SOUL heme-binding family protein (At5g20140), Arabidopsis thaliana

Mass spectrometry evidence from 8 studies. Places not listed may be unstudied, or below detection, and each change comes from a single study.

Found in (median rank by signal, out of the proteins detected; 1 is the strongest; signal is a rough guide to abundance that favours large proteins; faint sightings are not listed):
- leaf | #1400 of 2800 (2 studies, 1200 to 1500)
- seedling | #2100 of 4100 (4 studies, 1500 to 3700)
- leaf epidermis (Arabidopsis thaliana with Fusarium graminearum) | #2100 of 3600 (1 study)
- leaf epidermis | #2500 of 3700 (1 study)

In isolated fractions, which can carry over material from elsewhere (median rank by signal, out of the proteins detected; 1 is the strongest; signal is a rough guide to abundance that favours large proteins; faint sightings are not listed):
- shoot, thylakoids | #260 of 2600 (1 study)

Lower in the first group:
- nitrogen starvation vs control with nitrogen — Arabidopsis thaliana Col-0 plants — 2.2-fold (n=4)